**Caenorhabditis elegans CELE_T27D12.1 Major facilitator superfamily (MFS) profile domain-containing protein [D1MN75]**

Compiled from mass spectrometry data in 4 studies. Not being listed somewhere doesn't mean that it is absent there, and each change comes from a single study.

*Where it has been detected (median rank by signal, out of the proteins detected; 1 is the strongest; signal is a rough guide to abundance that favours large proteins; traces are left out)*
young adult; rank 2700 of 4900 (1 study)

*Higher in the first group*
day 5 vs day 1 of adulthood, wild type [whole adult C. elegans worms]: 8.3x (n=4)
day 15 vs day 1 of adulthood, wild type [whole adult C. elegans worms]: 24x (n=4)
tif-1A RNAi vs control RNAi at adult day 12 [whole adult Caenorhabditis elegans worms fed E. coli HT115]: 1.6x (n=5)

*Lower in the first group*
UV-B (60 mJ/cm2, 6 h) vs mock treatment [whole L1 larvae of Caenorhabditis elegans (wild type N2)]: 2.9x (n=5)
daf-2(e1370) vs wild type, both at day 15 of adulthood [whole adult C. elegans worms]: 4.7x (n=4)